Chaetomium thermophilum CTHT_0071550 – MIF4G domain-containing protein [G0SFP0]

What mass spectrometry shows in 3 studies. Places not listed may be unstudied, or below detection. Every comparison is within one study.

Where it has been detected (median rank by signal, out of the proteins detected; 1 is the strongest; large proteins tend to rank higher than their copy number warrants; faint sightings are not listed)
* mycelium; no. 34 of 3700 (1 study)
* cultured cells; no. 620 of 5000 (1 study)

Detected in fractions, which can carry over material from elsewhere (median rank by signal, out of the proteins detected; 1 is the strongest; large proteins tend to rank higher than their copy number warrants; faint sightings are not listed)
* cultured cells, high-molecular-weight SEC fractions; no. 330 of 3000 (1 study)